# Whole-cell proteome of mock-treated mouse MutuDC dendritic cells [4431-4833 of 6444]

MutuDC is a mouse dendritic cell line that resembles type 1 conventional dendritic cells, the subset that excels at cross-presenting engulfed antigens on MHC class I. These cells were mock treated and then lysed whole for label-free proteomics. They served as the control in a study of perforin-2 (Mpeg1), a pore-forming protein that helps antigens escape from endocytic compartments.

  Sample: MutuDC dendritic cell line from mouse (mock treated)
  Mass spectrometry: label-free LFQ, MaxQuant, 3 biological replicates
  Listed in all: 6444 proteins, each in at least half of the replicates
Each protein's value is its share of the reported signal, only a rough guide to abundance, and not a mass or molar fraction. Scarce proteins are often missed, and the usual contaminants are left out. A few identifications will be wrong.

Membrane-associated phosphatidylinositol transfer protein 1 (Pitpnm1): 8.9 ppm; CDP-diacylglycerol--inositol 3-phosphatidyltransferase (Cdipt): 8.9 ppm; Activating signal cointegrator 1 complex subunit 2 (Ascc2): 8.9 ppm; Axin interactor, dorsalization-associated protein (Aida): 8.8 ppm; Phosphomannomutase 1 (Pmm1): 8.8 ppm; Gamma-tubulin complex component 6 (Tubgcp6): 8.8 ppm; Ubiquitin-related modifier 1 (Urm1): 8.8 ppm; AP-4 complex accessory subunit RUSC1 (Rusc1): 8.8 ppm; Acyl-CoA-binding domain-containing protein 6 (Acbd6): 8.8 ppm; Cyclin-dependent kinase 6 (Cdk6): 8.8 ppm; Cyclin-dependent kinase 2-associated protein 1 (Cdk2ap1/Cdk2ap2): 8.8 ppm; E3 SUMO-protein ligase ZNF451 (Znf451): 8.8 ppm; Dynactin subunit 6 (Dctn6): 8.8 ppm.
Elongator complex protein 5 (Elp5): 8.8 ppm; Zinc finger protein 148 (Znf148): 8.8 ppm; Nucleolar protein 12 (Nol12): 8.8 ppm; mRNA (2'-O-methyladenosine-N(6)-)-methyltransferase (Pcif1): 8.8 ppm; TATA-box-binding protein (Tbp/Tbpl2): 8.8 ppm; TAF6-like RNA polymerase II p300/CBP-associated factor-associated factor 65 kDa subunit 6L (Taf6l): 8.7 ppm; Coiled-coil domain-containing protein 127 (Ccdc127): 8.7 ppm; Nuclease EXOG, mitochondrial (Exog): 8.7 ppm; Tight junction-associated protein 1 (Tjap1): 8.7 ppm; DNA-binding protein Rfx5 (Rfx5): 8.7 ppm; GPI-anchor transamidase component GPAA1 (Gpaa1): 8.7 ppm; Uridine diphosphate glucose pyrophosphatase NUDT14 (Nudt14): 8.7 ppm; Protein O-mannosyl-transferase TMTC3 (Tmtc3): 8.7 ppm.
Myotubularin-related protein 9 (Mtmr9): 8.7 ppm; Cyclin-dependent kinase 19 (Cdk19): 8.7 ppm; Rootletin (Crocc): 8.7 ppm; Biogenesis of lysosome-related organelles complex 1 subunit 4 (Bloc1s4): 8.7 ppm; Transcriptional-regulating factor 1 (Trerf1): 8.6 ppm; Ubiquinol-cytochrome c reductase complex assembly factor 2 (Uqcc2): 8.6 ppm; Protein mono-ADP-ribosyltransferase PARP10 (Parp10): 8.6 ppm; Golgin subfamily A member 1 (Golga1): 8.6 ppm; Calmodulin-regulated spectrin-associated protein 2 (Camsap2): 8.6 ppm; DnaJ homolog subfamily C member 17 (Dnajc17): 8.6 ppm; Intron Large complex component GCFC2 (Gcfc2): 8.6 ppm; Nonsense-mediated mRNA decay factor SMG5 (Smg5): 8.6 ppm; Myosin-10 (Myh10): 8.6 ppm.
Aspartate--tRNA ligase, mitochondrial (Dars2): 8.6 ppm; Little elongation complex subunit 1 (Ice1): 8.6 ppm; Histone RNA hairpin-binding protein (Slbp): 8.6 ppm; NAD-dependent protein deacetylase sirtuin-7 (Sirt7): 8.6 ppm; Target of rapamycin complex subunit LST8 (Mlst8): 8.6 ppm; 5'-deoxynucleotidase HDDC2 (Hddc2): 8.6 ppm; RING finger protein unkempt homolog (Unk): 8.6 ppm; Dynamin-binding protein (Dnmbp): 8.6 ppm; Cyclin-L2 (Ccnl2): 8.6 ppm; Centrosome-associated protein CEP250 (Cep250): 8.6 ppm; Tetratricopeptide repeat protein 7A (Ttc7a): 8.5 ppm; Uncharacterized protein KIAA2013 (Kiaa2013): 8.5 ppm; Protein FAM98A (Fam98a): 8.5 ppm.
Arf-GAP with Rho-GAP domain, ANK repeat and PH domain-containing protein 2 (Arap2): 8.5 ppm; Zinc finger protein 687 (Znf687): 8.5 ppm; Origin recognition complex subunit 1 (Orc1): 8.5 ppm; Male-enhanced antigen 1 (Mea1): 8.5 ppm; Inhibitor of growth protein 3 (Ing3): 8.5 ppm; Syntaxin-binding protein 5 (Stxbp5): 8.5 ppm; DNA-directed RNA polymerase I subunit RPA43 (Polr1f): 8.5 ppm; ATP-dependent RNA helicase DHX33 (Dhx33): 8.5 ppm; Zinc finger protein 62 (Zfp62): 8.5 ppm; Mediator of RNA polymerase II transcription subunit 20 (Med20): 8.5 ppm; Mediator of RNA polymerase II transcription subunit 9 (Med9): 8.5 ppm; Zinc finger SWIM domain-containing protein 8 (Zswim8): 8.5 ppm; ATP-dependent RNA helicase DDX55 (Ddx55): 8.4 ppm.
Spastin (Spast): 8.4 ppm; BRCA1-A complex subunit RAP80 (Uimc1): 8.4 ppm; Oxidation resistance protein 1 (Oxr1): 8.4 ppm; Myomegalin (Pde4dip): 8.4 ppm; Regulatory-associated protein of mTOR (Rptor): 8.4 ppm; MICAL-like protein 1 (Micall1): 8.4 ppm; TBC1 domain family member 10B (Tbc1d10b): 8.4 ppm; Ubiquinol-cytochrome c reductase complex assembly factor 1 (Uqcc1): 8.4 ppm; Chromodomain-helicase-DNA-binding protein 7 (Chd7): 8.4 ppm; Dual specificity protein kinase TTK (Ttk): 8.4 ppm; Large ribosomal subunit protein uL14m (Mrpl14): 8.3 ppm; H(+)/Cl(-) exchange transporter 3 (Clcn3): 8.3 ppm; mRNA export factor GLE1 (Gle1): 8.3 ppm.
Ras-related protein Rab-23 (Rab23): 8.3 ppm; Dipeptidyl peptidase 2 (Dpp7): 8.3 ppm; E3 ubiquitin-protein ligase UBR1 (Ubr1): 8.3 ppm; Kinesin-like protein KIF14 (Kif14): 8.3 ppm; Beta/gamma crystallin domain-containing protein 3 (Crybg3): 8.3 ppm; General transcription factor IIH subunit 1 (Gtf2h1): 8.3 ppm; Uracil phosphoribosyltransferase homolog (Uprt): 8.2 ppm; 3'-5' RNA helicase YTHDC2 (Ythdc2): 8.2 ppm; Translational activator of cytochrome c oxidase 1 (Taco1): 8.2 ppm; Pleckstrin homology domain-containing family F member 1 (Plekhf1): 8.2 ppm; Nuclear envelope integral membrane protein 1 (Nemp1): 8.2 ppm; Leucine-rich repeat-containing protein 41 (Lrrc41): 8.2 ppm; Acylglycerol kinase, mitochondrial (Agk): 8.2 ppm.
Mitogen-activated protein kinase 7 (Mapk7): 8.2 ppm; Amyloid protein-binding protein 2 (Appbp2): 8.2 ppm; StAR-related lipid transfer protein 3 (Stard3): 8.2 ppm; Nuclear transcription factor Y subunit gamma (Nfyc): 8.2 ppm; HAUS augmin-like complex subunit 4 (Haus4): 8.2 ppm; Lysocardiolipin acyltransferase 1 (Lclat1): 8.2 ppm; Dual specificity protein kinase CLK1 (Clk1): 8.2 ppm; SOSS complex subunit B2 (Nabp1): 8.2 ppm; Mediator of RNA polymerase II transcription subunit 21 (Med21): 8.2 ppm; NF-kappa-B-activating protein (Nkap/Nkapl): 8.1 ppm; Store-operated calcium entry-associated regulatory factor (Saraf): 8.1 ppm; 2-hydroxyacyl-CoA lyase 2 (Ilvbl): 8.1 ppm; Acyl-coenzyme A thioesterase 6 (Acot6): 8.1 ppm.
Growth hormone-inducible transmembrane protein (Ghitm): 8.1 ppm; rRNA methyltransferase 3, mitochondrial (Mrm3): 8.1 ppm; Solute carrier organic anion transporter family member 3A1 (Slco3a1): 8.1 ppm; Dynamin-3 (Dnm3): 8.1 ppm; Pre-mRNA-splicing factor SYF2 (Syf2): 8.1 ppm; Myeloid leukemia factor 2 (Mlf2): 8.1 ppm; Tropomyosin alpha-1 chain (Tpm1): 8.1 ppm, seen in 2 of 3; Protein FAM76A (Fam76a): 8.1 ppm; Pre-rRNA-processing protein TSR2 homolog (Tsr2): 8.1 ppm; DNA replication factor Cdt1 (Cdt1): 8.1 ppm; Diacylglycerol kinase zeta (Dgkz): 8.1 ppm; 6-phosphofructo-2-kinase/fructose-2,6-bisphosphatase 4 (Pfkfb4): 8.1 ppm; Protein zyg-11 homolog B (Zyg11b): 8.1 ppm.
MOB kinase activator 3A (Mob3a): 8.1 ppm; STING ER exit protein (Steep1): 8.1 ppm; Mdm2-binding protein (Mtbp): 8 ppm; HCLS1-associated protein X-1 (Hax1): 8 ppm; Mesoderm induction early response protein 3 (Mier3): 8 ppm; CMP-N-acetylneuraminate-beta-galactosamide-alpha-2,3-sialyltransferase 1 (St3gal1): 8 ppm; UPF0488 protein C8orf33 homolog (Q3U6N9): 8 ppm; Ubiquitin-conjugating enzyme E2 A (Ube2a): 8 ppm; COMM domain-containing protein 7 (Commd7): 8 ppm; Charged multivesicular body protein 6 (Chmp6): 8 ppm; Ubiquitin carboxyl-terminal hydrolase 37 (Usp37): 8 ppm; Presenilin-2 (Psen2): 8 ppm; Pseudouridylate synthase PUS7L (Pus7l): 8 ppm.
H-2 class I histocompatibility antigen, D-37 alpha chain (H2-T23): 8 ppm; Protein PRRC2B (Prrc2b): 7.9 ppm; Centrosomal protein of 85 kDa (Cep85): 7.9 ppm; Nonsense-mediated mRNA decay factor SMG9 (Smg9): 7.9 ppm; Lactosylceramide alpha-2,3-sialyltransferase (St3gal5): 7.9 ppm; 5'-nucleotidase domain-containing protein 1 (Nt5dc1): 7.9 ppm; StAR-related lipid transfer protein 4 (Stard4): 7.9 ppm; Peroxisomal biogenesis factor 39 (Pex39): 7.9 ppm; DNA mismatch repair protein Msh3 (Msh3): 7.9 ppm; RING finger protein 214 (Rnf214): 7.9 ppm; Transcription factor A, mitochondrial (Tfam): 7.9 ppm; Isobutyryl-CoA dehydrogenase, mitochondrial (Acad8): 7.9 ppm; E3 ubiquitin-protein ligase RNF115 (Rnf115): 7.9 ppm.
28S rRNA (uridine-N(3))-methyltransferase (Spout1): 7.9 ppm; Thioredoxin reductase 2, mitochondrial (Txnrd2): 7.9 ppm; Tubby-related protein 3 (Tulp3): 7.8 ppm; Activating molecule in BECN1-regulated autophagy protein 1 (Ambra1): 7.8 ppm; Prolyl 3-hydroxylase 2 (P3h2): 7.8 ppm; Guanine nucleotide exchange factor MSS4 (Rabif): 7.8 ppm; Sigma non-opioid intracellular receptor 1 (Sigmar1): 7.8 ppm; ADP-ribosylation factor-related protein 1 (Arfrp1): 7.8 ppm; RecQ-like DNA helicase BLM (Blm): 7.8 ppm; Myoferlin (Myof): 7.8 ppm; Beta-actin-like protein 2 (Actbl2): 7.8 ppm; Lysozyme C-2 (Lyz2): 7.8 ppm; Zinc finger protein 366 (Znf366): 7.8 ppm.
E3 SUMO-protein ligase NSE2 (Nsmce2): 7.8 ppm; WASH complex subunit 3 (Washc3): 7.8 ppm; Menin (Men1): 7.8 ppm; Ribosome-recycling factor, mitochondrial (Mrrf): 7.8 ppm; Protein FAM118B (Fam118b): 7.8 ppm; Protein CASC3 (Casc3): 7.7 ppm; DNA polymerase epsilon subunit 4 (Pole4): 7.7 ppm; Mitochondrial import inner membrane translocase subunit TIM16 (Pam16): 7.7 ppm; RNA-binding protein 45 (Rbm45): 7.7 ppm; Esterase OVCA2 (Ovca2): 7.7 ppm; Y+L amino acid transporter 2 (Slc7a6): 7.7 ppm; Guanine nucleotide exchange factor C9orf72 homolog (C9orf72): 7.7 ppm; Choline transporter-like protein 1 (Slc44a1): 7.7 ppm.
Serine/threonine-protein kinase tousled-like 2 (Tlk2): 7.7 ppm; mRNA decay activator protein ZFP36L2 (Zfp36l2): 7.7 ppm; E3 ubiquitin-protein ligase RNF13 (Rnf13): 7.7 ppm; Calcium-transporting ATPase type 2C member 1 (Atp2c1): 7.7 ppm; Methenyltetrahydrofolate synthase domain-containing protein (Mthfsd): 7.7 ppm; Protein HTATIP2 (Htatip2): 7.7 ppm; [Pyruvate dehydrogenase (acetyl-transferring)] kinase isozyme 1, mitochondrial (Pdk1): 7.7 ppm; Lysine-specific demethylase 5A (Kdm5a): 7.6 ppm; DNA-directed RNA polymerase III subunit RPC3 (Polr3c): 7.6 ppm; Terminal uridylyltransferase 4 (Tut4): 7.6 ppm; Probable cysteine--tRNA ligase, mitochondrial (Cars2): 7.6 ppm; PH domain leucine-rich repeat-containing protein phosphatase 2 (Phlpp2): 7.6 ppm; Programmed cell death protein 4 (Pdcd4): 7.6 ppm.
Enhancer of filamentation 1 (Nedd9): 7.6 ppm; E3 ubiquitin-protein ligase synoviolin (Syvn1): 7.6 ppm; WD repeat domain phosphoinositide-interacting protein 3 (Wdr45b): 7.6 ppm; Probable ribosome biogenesis protein RLP24 (Rsl24d1): 7.6 ppm; General transcription factor IIH subunit 4 (Gtf2h4): 7.6 ppm; SRSF protein kinase 2 (Srpk2): 7.6 ppm; DNA-directed RNA polymerase III subunit RPC2 (Polr3b): 7.6 ppm; Cytochrome c oxidase assembly factor 7 (Coa7): 7.6 ppm; Protein cereblon (Crbn): 7.6 ppm; E3 ubiquitin-protein ligase RNF181 (Rnf181): 7.6 ppm; B-cell CLL/lymphoma 7 protein family member C (Bcl7c): 7.6 ppm; NADH-ubiquinone oxidoreductase chain 5 (Mtnd5): 7.5 ppm; Kinesin-like protein KIF3B (Kif3b): 7.5 ppm.
Microspherule protein 1 (Mcrs1): 7.5 ppm; Volume-regulated anion channel subunit LRRC8D (Lrrc8d): 7.5 ppm; Centromere protein T (Cenpt): 7.5 ppm; E3 ubiquitin-protein ligase UHRF2 (Uhrf2): 7.5 ppm; (3R)-3-hydroxyacyl-CoA dehydrogenase (Hsd17b8): 7.5 ppm; Uncharacterized protein C19orf47 homolog (Q8R3Y5): 7.5 ppm; Mitochondrial import inner membrane translocase subunit Tim10 (Timm10): 7.5 ppm; Tonsoku-like protein (Tonsl): 7.5 ppm; Dephospho-CoA kinase domain-containing protein (Dcakd): 7.5 ppm; Mitochondrial import inner membrane translocase subunit Tim10 B (Timm10b): 7.5 ppm; Protein angel homolog 2 (Angel2): 7.5 ppm; GDP-Man:Man(3)GlcNAc(2)-PP-Dol alpha-1,2-mannosyltransferase (Alg11): 7.5 ppm; E3 ubiquitin-protein ligase TRIM32 (Trim32): 7.5 ppm.
Guanylate-binding protein 2 (Gbp2): 7.5 ppm; Complex I intermediate-associated protein 30, mitochondrial (Ndufaf1): 7.5 ppm; Phospholipase A and acyltransferase 3 (Plaat3): 7.5 ppm; Protein phosphatase 1M (Ppm1m): 7.5 ppm; Valine--tRNA ligase, mitochondrial (Vars2): 7.5 ppm; AT-rich interactive domain-containing protein 3A (Arid3a): 7.5 ppm; Tetraspanin-31 (Tspan31): 7.4 ppm, seen in 2 of 3; Sorting nexin-18 (Snx18): 7.4 ppm; Acyl-coenzyme A thioesterase 11 (Acot11): 7.4 ppm; Vitamin K epoxide reductase complex subunit 1-like protein 1 (Vkorc1l1): 7.4 ppm; Acyl-coenzyme A thioesterase 1 (Acot1): 7.4 ppm; Thiamine pyrophosphokinase 1 (Tpk1): 7.4 ppm; Tyrosine-protein kinase ABL2 (Abl2): 7.4 ppm.
Mitochondrial intermediate peptidase (Mipep): 7.4 ppm; HCLS1-binding protein 3 (Hs1bp3): 7.4 ppm; SPRY domain-containing protein 4 (Spryd4): 7.4 ppm; F-box only protein 30 (Fbxo30): 7.3 ppm; N-acetyltransferase ESCO2 (Esco2): 7.3 ppm; E3 ubiquitin-protein ligase RAD18 (Rad18): 7.3 ppm; Mediator of RNA polymerase II transcription subunit 22 (Med22): 7.3 ppm; Type 2 phosphatidylinositol 4,5-bisphosphate 4-phosphatase (Pip4p2): 7.3 ppm; Dedicator of cytokinesis protein 9 (Dock9): 7.3 ppm, seen in 2 of 3; Protein SPT2 homolog (Spty2d1): 7.3 ppm; TBC domain-containing protein kinase-like protein (Tbck): 7.3 ppm; Triokinase/FMN cyclase (Tkfc): 7.3 ppm; Mitogen-activated protein kinase kinase kinase 2 (Map3k2): 7.3 ppm.
ADP-ribosylation factor-like protein 2-binding protein (Arl2bp): 7.3 ppm; F-box only protein 7 (Fbxo7): 7.2 ppm; Zinc finger protein 292 (Zfp292): 7.2 ppm; Mediator of RNA polymerase II transcription subunit 10 (Med10): 7.2 ppm; A-kinase anchor protein 10, mitochondrial (Akap10): 7.2 ppm; Protein ECT2 (Ect2): 7.2 ppm; NADH dehydrogenase [ubiquinone] 1 alpha subcomplex assembly factor 3 (Ndufaf3): 7.2 ppm; Procathepsin L (Ctsl): 7.2 ppm; P2X purinoceptor 4 (P2rx4): 7.2 ppm; Surfeit locus protein 1 (Surf1): 7.2 ppm; Phosphoserine phosphatase (Psph): 7.2 ppm; Zinc finger and BTB domain-containing protein 7B (Zbtb7b): 7.2 ppm; PWWP domain-containing DNA repair factor 3A (Pwwp3a): 7.2 ppm.
Tyrosine-protein kinase JAK2 (Jak2): 7.2 ppm; Mediator of RNA polymerase II transcription subunit 26 (Med26): 7.2 ppm; Serine/threonine-protein kinase Chk1 (Chek1): 7.1 ppm; Next to BRCA1 gene 1 protein (Nbr1): 7.1 ppm; N-acylglucosamine 2-epimerase (Renbp): 7.1 ppm; Dynein axonemal assembly factor 10 (Dnaaf10): 7.1 ppm; Golgin subfamily A member 7 (Golga7): 7.1 ppm; Amyloid-beta precursor protein (App): 7.1 ppm; Serine/threonine-protein phosphatase CPPED1 (Cpped1): 7.1 ppm; High affinity copper uptake protein 1 (Slc31a1): 7.1 ppm; KAT8 regulatory NSL complex subunit 3 (Kansl3): 7.1 ppm; Trafficking protein particle complex subunit 9 (Trappc9): 7.1 ppm; RRP15-like protein (Rrp15): 7.1 ppm.
Transcription factor IIIB 90 kDa subunit (Brf1): 7.1 ppm; Chromatin modification-related protein MEAF6 (Meaf6): 7.1 ppm; Arginine/serine-rich protein PNISR (Pnisr): 7.1 ppm; NAD(P)H oxidoreductase RTN4IP1, mitochondrial (Rtn4ip1): 7.1 ppm; ATP-binding cassette sub-family D member 3 (Abcd3): 7.1 ppm; Adenosine 5'-monophosphoramidase HINT3 (Hint3): 7.1 ppm; Protein FAM118A (Fam118a): 7.1 ppm; Probable helicase senataxin (Setx): 7 ppm; MAX gene-associated protein (Mga): 7 ppm; Serine/threonine-protein phosphatase 2A 56 kDa regulatory subunit beta isoform (Ppp2r5b): 7 ppm; Lysine-specific histone demethylase 1B (Kdm1b): 7 ppm; Ketohexokinase (Khk): 7 ppm; Rho guanine nucleotide exchange factor 18 (Arhgef18): 7 ppm.
Inositol-tetrakisphosphate 1-kinase (Itpk1): 7 ppm; NF-kappa-B inhibitor epsilon (Nfkbie): 7 ppm; Transcription initiation factor TFIID subunit 7 (Taf7): 7 ppm; Protein-tyrosine kinase 2-beta (Ptk2b): 7 ppm; WW domain-binding protein 4 (Wbp4): 7 ppm; BUD13 homolog (Bud13): 7 ppm; Golgi SNAP receptor complex member 2 (Gosr2): 7 ppm; Mediator of RNA polymerase II transcription subunit 6 (Med6): 7 ppm; MIT domain-containing protein 1 (Mitd1): 7 ppm; KAT8 regulatory NSL complex subunit 1 (Kansl1): 7 ppm; Coilin (Coil): 7 ppm; SH2 domain-containing protein 3C (Sh2d3c): 7 ppm; Trafficking protein particle complex subunit 10 (Trappc10): 7 ppm.
Rho guanine nucleotide exchange factor 40 (Arhgef40): 7 ppm; Intermembrane lipid transfer protein VPS13B (Vps13b): 6.9 ppm; Bridge-like lipid transfer protein family member 3B (Bltp3b): 6.9 ppm; RNA 2'-O-methyltransferase FBLL1 (Fbll1): 6.9 ppm; Neurofilament heavy polypeptide (Nefh): 6.9 ppm; Leucine-rich repeat-containing protein 57 (Lrrc57): 6.9 ppm; Evolutionarily conserved signaling intermediate in Toll pathway, mitochondrial (Ecsit): 6.9 ppm; Mitogen-activated protein kinase kinase kinase kinase 2 (Map4k2): 6.9 ppm; Mitochondrial fission factor (Mff): 6.9 ppm; Glomulin (Glmn): 6.9 ppm; FIGNL1-interacting regulator of recombination and mitosis (Firrm): 6.8 ppm; SH2/SH3 adapter protein Nck1 (Nck1): 6.8 ppm; POU domain, class 2, transcription factor 2 (Pou2f2): 6.8 ppm.
Nurim (Nrm): 6.8 ppm; Multiple myeloma tumor-associated protein 2 homolog (Mmtag2): 6.8 ppm; U5 small nuclear ribonucleoprotein TSSC4 (Tssc4): 6.8 ppm; Gamma-glutamylcyclotransferase (Ggct): 6.8 ppm; Glutathione S-transferase C-terminal domain-containing protein (Gstcd): 6.8 ppm; ARL14 effector protein (Arl14ep): 6.8 ppm; Torsin-2A (Tor2a): 6.8 ppm; Protein arginine N-methyltransferase 9 (Prmt9): 6.8 ppm; E3 ubiquitin-protein ligase XIAP (Xiap): 6.8 ppm; Retinitis pigmentosa 9 protein homolog (rp9): 6.8 ppm; Rab proteins geranylgeranyltransferase component A 2 (Chml): 6.8 ppm; YEATS domain-containing protein 4 (Yeats4): 6.8 ppm; Phosphatidylinositol 4,5-bisphosphate 3-kinase catalytic subunit beta isoform (Pik3cb): 6.8 ppm.
RNA-binding region-containing protein 3 (Rnpc3): 6.8 ppm; Fibroblast growth factor receptor 1 (Fgfr1): 6.8 ppm; NHL repeat-containing protein 3 (Nhlrc3): 6.8 ppm; BRCA1-A complex subunit Abraxas 1 (Abraxas1): 6.8 ppm; Calmodulin-regulated spectrin-associated protein 1 (Camsap1): 6.7 ppm; Zinc transporter 6 (Slc30a6): 6.7 ppm; 1-phosphatidylinositol 4,5-bisphosphate phosphodiesterase epsilon-1 (Plce1): 6.7 ppm, seen in 2 of 3; Ubiquitin-conjugating enzyme E2 G2 (Ube2g2): 6.7 ppm; C-C chemokine receptor type 1 (Ccr1): 6.7 ppm; Tissue alpha-L-fucosidase (Fuca1): 6.7 ppm; Calcium uptake protein 1, mitochondrial (Micu1): 6.7 ppm; Transient receptor potential cation channel subfamily V member 4 (Trpv4): 6.7 ppm; G2/mitotic-specific cyclin-B2 (Ccnb2): 6.7 ppm.
Di-N-acetylchitobiase (Ctbs): 6.7 ppm; Syndecan-3 (Sdc3): 6.7 ppm; SH2B adapter protein 2 (Sh2b2): 6.7 ppm; Adaptin ear-binding coat-associated protein 1 (Necap1): 6.7 ppm; GPALPP motifs-containing protein 1 (Gpalpp1): 6.6 ppm; Arylsulfatase A (Arsa): 6.6 ppm; Microtubule nucleation factor SSNA1 (Ssna1): 6.6 ppm; Sorting nexin-4 (Snx4): 6.6 ppm; Trinucleotide repeat-containing gene 6A protein (Tnrc6a): 6.6 ppm; Methionine--tRNA ligase, mitochondrial (Mars2): 6.6 ppm; Serine/threonine-protein kinase D2 (Prkd2): 6.6 ppm; Low-density lipoprotein receptor (Ldlr): 6.6 ppm; Fanconi anemia group J protein homolog (Brip1): 6.6 ppm.
Ubiquitin-conjugating enzyme E2 B (Ube2b): 6.6 ppm; E3 ubiquitin-protein ligase Jade-2 (Jade2): 6.6 ppm; Large ribosomal subunit protein uL2m (Mrpl2): 6.6 ppm; tRNA-splicing endonuclease subunit Sen54 (Tsen54): 6.5 ppm; RUN and FYVE domain-containing protein 2 (Rufy2): 6.5 ppm; Uridine-cytidine kinase-like 1 (Uckl1): 6.5 ppm; CASP8-associated protein 2 (Casp8ap2): 6.5 ppm; Ubinuclein-2 (Ubn2): 6.5 ppm; Large ribosomal subunit protein mL55 (Mrpl55): 6.5 ppm; Tetratricopeptide repeat protein 4 (Ttc4): 6.5 ppm; Transforming growth factor-beta receptor-associated protein 1 (Tgfbrap1): 6.5 ppm; C-type lectin domain family 9 member A (Clec9a): 6.5 ppm; WD repeat-containing protein 7 (Wdr7): 6.5 ppm.
RE1-silencing transcription factor (Rest): 6.5 ppm; MAPK regulated corepressor interacting protein 2 (Mcrip2): 6.5 ppm; Claspin (Clspn): 6.5 ppm; Dyslexia-associated protein KIAA0319-like protein (Kiaa0319l): 6.5 ppm; tRNA N(3)-cytidine methyltransferase METTL2 (Mettl2): 6.5 ppm; MICOS complex subunit MIC13 (Micos13): 6.5 ppm; DNA-dependent protein kinase catalytic subunit (Prkdc): 6.5 ppm; Cytochrome c oxidase subunit 8A, mitochondrial (Cox8a): 6.4 ppm; Cap-specific mRNA (nucleoside-2'-O-)-methyltransferase 2 (Cmtr2): 6.4 ppm; Liprin-alpha-2 (Ppfia2): 6.4 ppm; DNA-directed RNA polymerase I subunit RPA12 (Polr1h): 6.4 ppm; CDK5 regulatory subunit-associated protein 2 (Cdk5rap2): 6.4 ppm; Tripartite motif-containing protein 30A (Trim30a): 6.4 ppm.
Protein TMED8 (Tmed8): 6.4 ppm; Protein DOP1A (Dop1a): 6.4 ppm; Polycomb complex protein BMI-1 (Bmi1): 6.4 ppm; Serine/threonine-protein phosphatase 2B catalytic subunit beta isoform (Ppp3cb): 6.4 ppm; SKA complex subunit 1 (Ska1): 6.4 ppm; Ubiquitin-conjugating enzyme E2 R2 (Ube2r2): 6.4 ppm; FERRY endosomal RAB5 effector complex subunit 3 (Ferry3): 6.4 ppm; Uncharacterized protein CXorf38 homolog (Q8C5K5): 6.4 ppm; Peroxisomal targeting signal 1 receptor (Pex5): 6.4 ppm; DnaJ homolog subfamily C member 16 (Dnajc16): 6.4 ppm; Choline/ethanolaminephosphotransferase 1 (Cept1): 6.4 ppm; Probable phospholipid-transporting ATPase IIB (Atp9b): 6.3 ppm; Ubiquitin-associated protein 1 (Ubap1): 6.3 ppm.
Ethanolaminephosphotransferase 1 (Selenoi): 6.3 ppm, seen in 2 of 3; SAGA-associated factor 29 (Sgf29): 6.3 ppm; Mitogen-activated protein kinase kinase kinase 1 (Map3k1): 6.3 ppm; Queuine tRNA-ribosyltransferase catalytic subunit 1 (Qtrt1): 6.3 ppm; Serine/threonine-protein kinase PAK 4 (Pak4): 6.3 ppm; Transcription factor PU.1 (Spi1): 6.3 ppm; Peroxisomal 2,4-dienoyl-CoA reductase [(3E)-enoyl-CoA-producing] (Decr2): 6.3 ppm; Ubiquitin carboxyl-terminal hydrolase 36 (Usp36): 6.3 ppm; Nuclear receptor subfamily 2 group C member 2 (Nr2c2): 6.3 ppm; Deoxyguanosine kinase, mitochondrial (Dguok): 6.3 ppm; Non-receptor tyrosine-protein kinase TYK2 (Tyk2): 6.3 ppm; TBC1 domain family member 9B (Tbc1d9b): 6.3 ppm; Heparan sulfate 2-O-sulfotransferase 1 (Hs2st1): 6.3 ppm.
Calcium-binding and coiled-coil domain-containing protein 1 (Calcoco1): 6.3 ppm; Glucose 1,6-bisphosphate synthase (Pgm2l1): 6.3 ppm; Cytosolic carboxypeptidase 1 (Agtpbp1): 6.3 ppm; Nucleoporin NUP42 (Nup42): 6.3 ppm; Cytohesin-1 (Cyth1): 6.3 ppm; Tudor domain-containing protein 7 (Tdrd7): 6.3 ppm; Motile sperm domain-containing protein 1 (Mospd1): 6.2 ppm; Protein sprouty homolog 4 (Spry4): 6.2 ppm; Two pore calcium channel protein 1 (Tpcn1): 6.2 ppm; Ras-related protein Rab-22A (Rab22a): 6.2 ppm; Large ribosomal subunit protein mL54 (Mrpl54): 6.2 ppm; Ras association domain-containing protein 1 (Rassf1): 6.2 ppm; D-beta-hydroxybutyrate dehydrogenase, mitochondrial (Bdh1): 6.2 ppm.